## Extl3 (Exostosin-like glycosyltransferase 3), Rattus norvegicus

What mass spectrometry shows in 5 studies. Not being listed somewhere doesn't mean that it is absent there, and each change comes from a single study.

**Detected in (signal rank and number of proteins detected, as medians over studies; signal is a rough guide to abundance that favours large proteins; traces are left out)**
* R28 cells; rank 1800 of 4200 (1 study)
* bone marrow mesenchymal stromal cells; rank 3100 of 7300 (1 study)
* INS-1E cells; rank 3600 of 10000 (1 study)
* heart; rank 4200 of 6700 (1 study)

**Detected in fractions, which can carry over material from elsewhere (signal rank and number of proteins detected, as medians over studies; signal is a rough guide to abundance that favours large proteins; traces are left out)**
* L6 myoblasts, membranes; rank 280 of 6200 (1 study)
* INS-1E cells, membranes; rank 2200 of 9300 (1 study)

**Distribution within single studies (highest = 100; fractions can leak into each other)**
* fractions of INS-1E cells: membranes 100, nucleus 68, whole 54

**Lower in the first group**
* 3 days of differentiation vs undifferentiated myoblasts — membrane-enriched fraction of rat L6 myoblast cell line differentiated into myotubes — 1.7-fold (n=3)
* 7-day myotubes vs undifferentiated myoblasts — membrane-enriched fraction of rat L6 myoblast cell line differentiated into myotubes — 2.3-fold (n=3)

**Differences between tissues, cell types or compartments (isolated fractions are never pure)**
* membrane fraction vs total lysate — Rattus norvegicus INS-1E cells — 1.6-fold higher (n=3)